# Trypanosoma cruzi TCDM_09445 – protein-serine/threonine phosphatase

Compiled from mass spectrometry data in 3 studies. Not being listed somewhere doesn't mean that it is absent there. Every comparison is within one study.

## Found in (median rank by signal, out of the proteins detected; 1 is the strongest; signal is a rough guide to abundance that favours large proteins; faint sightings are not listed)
cultured cells — no. 800 of 3200 (3 studies, 640 to 1200)
cultured cells (Trypanosoma cruzi with Rattus norvegicus) — no. 1100 of 3100 (1 study)

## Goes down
Trypanosoma cruzi Sylvio X10 metacyclic trypomastigotes purified from culture vs Trypanosoma cruzi Sylvio X10 epimastigotes from axenic culture | metacyclic trypomastigotes vs epimastigotes | 1.4x (n=4)
Trypanosoma cruzi Sylvio X10 amastigotes purified from infected H9-C2 cardiomyocyte cultures vs Trypanosoma cruzi Sylvio X10 epimastigotes from axenic culture | amastigotes vs epimastigotes | 1.5x (n=4)